Title: fur Ferric uptake regulation protein in Acinetobacter baumannii

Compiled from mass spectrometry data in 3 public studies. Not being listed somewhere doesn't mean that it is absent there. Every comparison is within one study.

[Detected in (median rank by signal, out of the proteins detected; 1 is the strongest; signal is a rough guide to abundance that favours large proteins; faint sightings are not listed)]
• cultured cells | no. 400 of 1800 (3 studies, 120 to 440)

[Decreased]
• xanthocillin X-resistant mutants vs wild type — Acinetobacter baumannii ATCC 19606 cells — 1.6× (n=4)
• lyophilized vs flash-frozen cell pellets before bead-beating — cultured Acinetobacter baumannii multi-drug resistant environmental strain AB472 cells grown in LB broth — 1.7× (n=5)